**Drosophila melanogaster midgut at puparium formation compared with 4 h earlier**

Midguts of w1118 Drosophila melanogaster at puparium formation were compared with midguts taken 4 h before. In this interval an ecdysone pulse starts metamorphosis and commits the larval midgut to autophagy-dependent cell death. The larvae have also stopped feeding.

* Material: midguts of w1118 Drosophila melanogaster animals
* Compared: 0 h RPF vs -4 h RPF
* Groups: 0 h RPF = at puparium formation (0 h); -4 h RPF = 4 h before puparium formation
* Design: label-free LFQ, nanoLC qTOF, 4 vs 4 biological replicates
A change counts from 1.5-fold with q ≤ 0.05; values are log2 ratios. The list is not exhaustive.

Of 2300 proteins compared, 79 were higher and 144 lower in “0 h RPF” than in “-4 h RPF”.

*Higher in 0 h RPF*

| gene | protein | log2 fold change | consistent replicates |
| --- | --- | --- | --- |
| Muc68E | Mucin 68E | +2.9 | 4/4 |
| Hsp23 | Heat shock protein 23 | +2.0 | 4/4 |
| fau | Protein anoxia up-regulated | +1.4 | 4/4 |
| fon | Fondue, isoform A | +1.4 | 4/4 |
| CtsL1 | Cathepsin L1 | +1.3 | 4/4 |
| Hsp27 | Heat shock protein 27 | +1.2 | 4/4 |
| pyd3 | Beta-alanine synthase | +1.1 | 4/4 |
| fax | Failed axon connections | +1.1 | 4/4 |
| Yod1 | Ubiquitin thioesterase Otu1 | +1.1 | 4/4 |
| Dmel\CG12519 | GEO09638p1 | +1.1 | 4/4 |
| Trmt61 | tRNA (adenine(58)-N(1))-methyltransferase catalytic subunit TRMT61A | +1.1 | 4/4 |
| bl | HnRNP K protein homolog | +1.1 | 4/4 |
| pod1 | Coronin | +1.0 | 4/4 |
| Drsl2 | Dro2 protein | +1.0 | 4/4 |
| mod(mdg4) | Modifier of mdg4 | +1.0 | 4/4 |
| ras | Inosine-5'-monophosphate dehydrogenase | +1.0 | 4/4 |
| CG2159 | GH16843p | +1.0 | 3/3 |
| Pli | Protein pellino | +0.9 | 4/4 |
| r2d2 | R2D2 | +0.9 | 4/4 |
| Spn43Aa | Serpin 43Aa | +0.9 | 4/4 |
| Sf3b2 | CG3605, isoform A | +0.9 | 4/4 |
| Srp54 | LD29830p | +0.9 | 4/4 |
| Zasp52 | PDZ and LIM domain protein Zasp | +0.9 | 4/4 |
| Pen | Importin subunit alpha | +0.9 | 4/4 |
| Gel | Gelsolin | +0.9 | 4/4 |
| shg | DE-cadherin | +0.8 | 4/4 |
| unk | RING finger protein unkempt | +0.8 | 4/4 |
| casp | Caspar, isoform C | +0.8 | 4/4 |
| pzg | LD15904p | +0.8 | 4/4 |
| Nasp | Nuclear autoantigenic sperm protein homolog | +0.8 | 4/4 |
| Dmel\CG14095 | Uncharacterized protein | +0.8 | 4/4 |
| MESR6 | LD22716p | +0.8 | 4/4 |
| M9PG09 | Uncharacterized protein, isoform B | +0.8 | 4/4 |
| Mmp1 | Matrix metalloproteinase 1, isoform J | +0.8 | 4/4 |
| Gs2 | Glutamine synthetase 2 cytoplasmic | +0.7 | 4/4 |
| lqf | Liquid facets, isoform G | +0.7 | 4/4 |
| eIF3j | Eukaryotic translation initiation factor 3 subunit J | +0.7 | 4/4 |
| CT14230 | DUF753 domain-containing protein | +0.7 | 3/3 |
| l(1)G0232 | Protein tyrosine phosphatase Meg2, isoform G | +0.7 | 2/2 |
| SPoCk | Calcium-transporting ATPase | +0.7 | 4/4 |
| CG4572-RC | Carboxypeptidase | +0.7 | 4/4 |
| Ag5r | Antigen 5-related, isoform A | +0.7 | 4/4 |
| Lmpt | Limpet, isoform N | +0.7 | 4/4 |
| Gint3 | GDI interacting protein 3, isoform B | +0.7 | 4/4 |
| CT24026 | CG7997, isoform A | +0.7 | 4/4 |
| Cog2 | Conserved oligomeric Golgi complex subunit 2 | +0.7 | 4/4 |
| Dmel\CG7523 | Transmembrane protein 192 | +0.7 | 4/4 |
| Septin1 | Septin-1 | +0.7 | 4/4 |
| Atg9 | CG3615, partial | +0.7 | 4/4 |
| SmF | Small nuclear ribonucleoprotein F | +0.7 | 4/4 |
| Hrb87F | Heterogeneous nuclear ribonucleoprotein 87F | +0.7 | 4/4 |
| RpL31 | Large ribosomal subunit protein eL31 | +0.7 | 4/4 |
| Cnot4 | Cnot 4 homologue, isoform G | +0.7 | 3/3 |
| mop | Myopic | +0.7 | 4/4 |
| Snr1 | GH08712p | +0.7 | 4/4 |
| rl | Mitogen-activated protein kinase ERK-A | +0.7 | 4/4 |
| Acph-1 | Acid phosphatase 1, isoform B | +0.7 | 4/4 |
| Polr2H | DNA-directed RNA polymerases I, II, and III subunit RPABC3 | +0.7 | 3/3 |
| betaTub60D | Tubulin beta-3 chain | +0.7 | 4/4 |
| CG8209 | RE50471p | +0.7 | 4/4 |
| sbr | Nuclear RNA export factor 1 | +0.6 | 4/4 |
| Sh3beta | SH3 domain-binding glutamic acid-rich protein homolog | +0.6 | 4/4 |
| dHspB8 | LD37169p | +0.6 | 4/4 |
| Ras64B | Ras-like protein 2 | +0.6 | 4/4 |
| RabGGTa | Geranylgeranyl transferase type-2 subunit alpha | +0.6 | 4/4 |
| shep | Protein alan shepard | +0.6 | 4/4 |
| Dmtn | LD47668p | +0.6 | 4/4 |
| flfl | Serine/threonine-protein phosphatase 4 regulatory subunit 3 | +0.6 | 4/4 |
| Dmel\CG4115 | LD12305p | +0.6 | 4/4 |
| CIAPIN1 | Anamorsin homolog | +0.6 | 4/4 |
| Glt | Glutactin | +0.6 | 4/4 |
| TM9SF2 | Transmembrane 9 superfamily member | +0.6 | 4/4 |
| Arf6 | ADP-ribosylation factor 6 | +0.6 | 4/4 |
| Dmel\CG5828 | CG5828, isoform A | +0.6 | 4/4 |
| mfas | MIP15217p | +0.6 | 4/4 |
| l(2)01289 | L(2)01289 H9 form | +0.6 | 4/4 |
| Ndf | Cytokine-like nuclear factor N-PAC | +0.6 | 4/4 |
| cib | Ciboulot, isoform A | +0.6 | 4/4 |
| sowah | Sosondowah, isoform J | +0.6 | 3/3 |

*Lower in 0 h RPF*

| gene | name | log2 fold change | consistent replicates |
| --- | --- | --- | --- |
| CG6933-RA | CG6933, isoform B | -5.0 | 3/3 |
| Dmel\CG7298 | Chitin-binding type-2 domain-containing protein | -3.7 | 4/4 |
| Dmel\CG5084 | CG5084, isoform A | -3.7 | 4/4 |
| Jon25Bii | Jonah 25Bii, isoform A | -3.6 | 4/4 |
| yip7 | Machete | -3.6 | 4/4 |
| betaTry | Trypsin beta | -2.9 | 4/4 |
| mip130 | EG:86E4.4 protein | -2.5 | 4/4 |
| mEFG1 | Elongation factor G, mitochondrial | -2.4 | 3/3 |
| blp | Mitochondrial import inner membrane translocase subunit Tim16 | -2.3 | 4/4 |
| Dmel\CG31789 | LP09219p | -2.2 | 4/4 |
| gammaTry/deltaTry | Trypsin gamma | -2.1 | 4/4 |
| BcDNA:LP01183 | CG8661 protein | -2.1 | 4/4 |
| Jon65Aiii | GH01508p | -2.1 | 4/4 |
| Q9VDT3 | CG4562, isoform A | -2.0 | 4/4 |
| Jon74E | Jonah 74E, isoform A | -1.9 | 2/2 |
| CG32302 | Chitin-binding type-2 domain-containing protein | -1.9 | 3/3 |
| Jon25Bi | Serine protease SER4 | -1.9 | 4/4 |
| M9PF73 | Uncharacterized protein, isoform C | -1.9 | 4/4 |
| BcDNA:RE57454 | GEO12560p1 | -1.7 | 4/4 |
| Ndae1 | Anion exchange protein | -1.7 | 3/3 |
| alphaTry | Trypsin alpha | -1.7 | 3/3 |
| DmelL2 | FI01825p | -1.6 | 2/2 |
| Dmel\CG7290 | CG7290, isoform A | -1.6 | 3/3 |
| Muc26B | Mucin 26B | -1.6 | 2/2 |
| GstT4 | GH16740p | -1.6 | 4/4 |
| CG11470 | Uncharacterized protein, isoform A | -1.5 | 2/2 |
| LD24471 | CG4882, isoform A | -1.5 | 3/3 |
| BcDNA:RE47447 | RE47447p | -1.5 | 3/3 |
| Dmel\CG5973 | CG5973, isoform A | -1.5 | 3/3 |
| LysS | Lysozyme S | -1.5 | 4/4 |
| Dmel\CG33127 | IP10114p | -1.5 | 3/3 |
| Cyp309a1 | Probable cytochrome P450 309a1 | -1.3 | 4/4 |
| M9PHQ1 | CG1718, isoform D | -1.3 | 4/4 |
| Muc55B | RE37683p | -1.3 | 4/4 |
| CG15533 | Sphingomyelin phosphodiesterase | -1.2 | 4/4 |
| Npc2d | Niemann-Pick type C-2d | -1.2 | 2/2 |
| ninaD | FI02050p | -1.2 | 4/4 |
| Vha100-5 | V-type proton ATPase subunit a | -1.2 | 4/4 |
| Jon65Aiv | Jonah 65Aiv | -1.1 | 4/4 |
| Dmel\CG15255 | Metalloendopeptidase | -1.1 | 2/2 |
| mRpL12 | GM03767p | -1.1 | 4/4 |
| Tim13 |  | -1.1 | 4/4 |
| CG7953 | CG7953-PA | -1.1 | 4/4 |
| Pis | CDP-diacylglycerol--inositol 3-phosphatidyltransferase | -1.1 | 3/3 |
| sphe | trypsin | -1.1 | 4/4 |
| Dmel\CG18135 | LD45843p | -1.1 | 4/4 |
| Dmel\CG3106 | CG3106, isoform A | -1.0 | 4/4 |
| Mal-A3 | Maltase A3 | -1.0 | 4/4 |
| CG17636-RA | MIP19773p | -1.0 | 4/4 |
| PMP34 | Peroxisomal membrane protein 34, isoform A | -1.0 | 4/4 |
| NdufV3 | NADH:ubiquinone oxidoreductase subunit V3 | -1.0 | 3/3 |
| ATPsynG | ATP synthase, isoform A | -1.0 | 3/3 |
| ND-B14.5B | NADH dehydrogenase [ubiquinone] 1 subunit C2 | -1.0 | 4/4 |
| UQCR-11 | Cytochrome b-c1 complex subunit 6 | -0.9 | 3/3 |
| CG4928 | UNC93-like protein | -0.9 | 4/4 |
| ND-13B | NADH dehydrogenase (Ubiquinone) 13 kDa B subunit | -0.9 | 3/3 |
| Dmel\CG11162 | Fatty acid hydroxylase domain-containing protein | -0.9 | 3/3 |
| CG2930-RA | CG2930, isoform A | -0.9 | 4/4 |
| GC1 | Glutamate carrier 1, isoform A | -0.9 | 4/4 |
| 4E-T | Eukaryotic translation initiation factor 4E transporter | -0.9 | 4/4 |
| Dmel\CG7017 | CG7017, isoform A | -0.9 | 4/4 |
| Q9VMD7 | Acyl-coenzyme A oxidase | -0.9 | 4/4 |
| ND-19 | NADH dehydrogenase [ubiquinone] 1 alpha subcomplex subunit 8 | -0.9 | 4/4 |
| Mpc2a | Mitochondrial pyruvate carrier | -0.9 | 4/4 |
| CG3523-RA | Fatty acid synthase 1, isoform C | -0.8 | 4/4 |
| veil | 5'-nucleotidase | -0.8 | 4/4 |
| Dmel\CG10184 | LD34157p | -0.8 | 4/4 |
| mt:Cyt-b | Cytochrome b | -0.8 | 3/3 |
| Indy | Protein I'm not dead yet | -0.8 | 4/4 |
| mt:ND1 | NADH-ubiquinone oxidoreductase chain 1 | -0.8 | 4/4 |
| ATPsynCF6 | ATP synthase-coupling factor 6, mitochondrial | -0.8 | 4/4 |
| Sirt2 | NAD-dependent protein deacetylase Sirt2 | -0.8 | 2/2 |
| Abcd1 | ATP-binding cassette sub-family D member 1 | -0.8 | 4/4 |
| COX5A | Cytochrome c oxidase subunit 5A, mitochondrial | -0.8 | 4/4 |
| ATPsynF | Putative ATP synthase subunit f, mitochondrial | -0.8 | 4/4 |
| BcDNA:RE41194 | GEO07745p1 | -0.8 | 4/4 |
| ND-24 | NADH dehydrogenase (Ubiquinone) 24 kDa subunit, isoform A | -0.8 | 4/4 |
| ND-B16.6 | NADH dehydrogenase (Ubiquinone) B16.6 subunit, isoform A | -0.8 | 4/4 |
| Ance | Angiotensin-converting enzyme | -0.8 | 4/4 |
| Dmel\CG15534 | Sphingomyelin phosphodiesterase | -0.8 | 4/4 |
| AcCoAS | Acetyl-coenzyme A synthetase | -0.8 | 4/4 |
| ND-B14 | NADH dehydrogenase (Ubiquinone) B14 subunit, isoform A | -0.8 | 3/3 |
| Kaz-m1 | Enhancer of split M1 protein | -0.8 | 4/4 |
| CG9798 | Elongation of very long chain fatty acids protein | -0.8 | 3/3 |
| Dmel\CG5506 | LP12049p | -0.8 | 4/4 |
| Nipsnap | Protein NipSnap | -0.8 | 4/4 |
| COX7A | Cytochrome c oxidase subunit 7A, mitochondrial | -0.7 | 4/4 |
| Sod3 | Extracellular superoxide dismutase [Cu-Zn] | -0.7 | 4/4 |
| Dmel\CG10472 | RE65433p | -0.7 | 4/4 |
| CG5839 | Aminopeptidase | -0.7 | 4/4 |
| vanin-like | Vanin-like protein 1 | -0.7 | 4/4 |
| kraken | Probable serine hydrolase | -0.7 | 4/4 |
| CG8331 | Receptor expression-enhancing protein | -0.7 | 4/4 |
| Srp19 | Signal recognition particle 19 kDa protein | -0.7 | 4/4 |
| Fer2LCH | Ferritin light chain | -0.7 | 4/4 |
| Aldh7A1 | aldehyde dehydrogenase (NAD(+)) | -0.7 | 4/4 |
| ND-B14.5A | EG:152A3.7 protein | -0.7 | 4/4 |
| Coprox | Oxygen-dependent coproporphyrinogen-III oxidase | -0.7 | 4/4 |
| Pmp70 | Pmp70, isoform C | -0.7 | 4/4 |
| sel | Protein seele | -0.7 | 4/4 |
| Bsg | Basigin, isoform A | -0.7 | 4/4 |
| CG7433 | CG7433, isoform A | -0.7 | 4/4 |
| Dmel\CG8773 | Aminopeptidase | -0.7 | 4/4 |
| Tim8 | Mitochondrial import inner membrane translocase subunit Tim8 | -0.7 | 4/4 |
| Acox57D-d | Acyl-coenzyme A oxidase | -0.7 | 4/4 |
| Mpcp2 | Phosphate carrier protein, mitochondrial | -0.7 | 4/4 |
| Sfxn1-3 | Sideroflexin-1-3 | -0.7 | 4/4 |
| EG:BACR7A4.9 | Gamma-butyrobetaine dioxygenase | -0.7 | 4/4 |
| l(2)k09913 | Lethal (2) k09913, isoform D | -0.7 | 4/4 |
| roh | Reduction of Rh1, isoform A | -0.7 | 4/4 |
| Cs1 | Probable citrate synthase, mitochondrial | -0.7 | 4/4 |
| Lamp1 | Lysosome-associated membrane glycoprotein 5 | -0.7 | 4/4 |
| DENR | Density-regulated protein homolog | -0.6 | 4/4 |
| Dmel\CG8560 | CG8560, isoform A | -0.6 | 4/4 |
| Dmel\CG10877 | LP04613p | -0.6 | 4/4 |
| COX6B | Cytochrome c oxidase subunit 6B, isoform B | -0.6 | 4/4 |
| sea | Citrate transport protein | -0.6 | 4/4 |
| M9PCG1 | Dihydrolipoamide acetyltransferase component of pyruvate dehydrogenase complex | -0.6 | 4/4 |
| Dmel\CG13492 | DUF753 domain-containing protein | -0.6 | 4/4 |
| colt | Congested-like trachea protein | -0.6 | 4/4 |
| CG11740 | RE08932p | -0.6 | 4/4 |
| Etfb | CG7834, isoform A | -0.6 | 4/4 |
| ND-20 | Probable NADH dehydrogenase [ubiquinone] iron-sulfur protein 7, mitochondrial | -0.6 | 4/4 |
| QIL1 | MICOS complex subunit MIC13 homolog QIL1 | -0.6 | 4/4 |
| Inx7 | Innexin inx7 | -0.6 | 4/4 |
| bcn92 |  | -0.6 | 4/4 |
| Fer1HCH | Ferritin heavy chain | -0.6 | 4/4 |
| CG8997 | CG8997 protein | -0.6 | 4/4 |
| CG8774 | CG8774, isoform B | -0.6 | 4/4 |
| UQCR-14 | Cytochrome b-c1 complex subunit 7 | -0.6 | 2/2 |
| RFeSP | Cytochrome b-c1 complex subunit Rieske, mitochondrial | -0.6 | 4/4 |
| Pex11 | Peroxin 11 | -0.6 | 4/4 |
| ND-B14.7 | NADH dehydrogenase (Ubiquinone) B14.7 subunit | -0.6 | 4/4 |

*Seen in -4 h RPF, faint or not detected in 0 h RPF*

| gene name | name | replicates detected |
| --- | --- | --- |
| Peritrophin-15a | Peritrophin-15a | 4/4 |
| Desat1 | Fatty acid desaturase | 4/4 |
| Dmel\CG8664 | CG8664, isoform A | 4/4 |
| Dmel\CG6283 | RE56633p | 4/4 |
| LP05416 | CG7916 protein | 4/4 |
| CG9231 | UPF0389 protein CG9231 | 4/4 |
| ORE-8 | CG7720, isoform A | 4/4 |
| Sil1 | Nucleotide exchange factor Sil1 | 4/4 |
| Ube4A | Ubiquitin conjugation factor E4 A | 4/4 |
| CG9572-RB | CG9572, isoform D | 4/4 |
| koi | Klaroid, isoform D | 4/4 |

Trypsins, Jonah serine proteases and chitin-binding proteins drop sharply, consistent with the end of feeding and digestion. The small heat shock proteins Hsp23 and Hsp27, which are known ecdysone-responsive genes, rise together with Cathepsin L1 and Mucin 68E. The mitochondrial import translocase subunits blp and Tim8 and cytochrome c oxidase subunit 5A also decrease.